ATP5F1D – ATP synthase F(1) complex subunit delta, mitochondrial in Felis catus

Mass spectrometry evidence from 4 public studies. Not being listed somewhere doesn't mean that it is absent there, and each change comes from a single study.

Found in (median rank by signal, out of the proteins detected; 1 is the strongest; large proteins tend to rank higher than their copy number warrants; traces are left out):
* heart | no. 62 of 530 (1 study)
* brain | no. 550 of 1300 (1 study)
* oocytes | no. 870 of 3200 (1 study)
* renal cortex | no. 1300 of 2600 (1 study)
* renal medulla | no. 1600 of 2400 (1 study)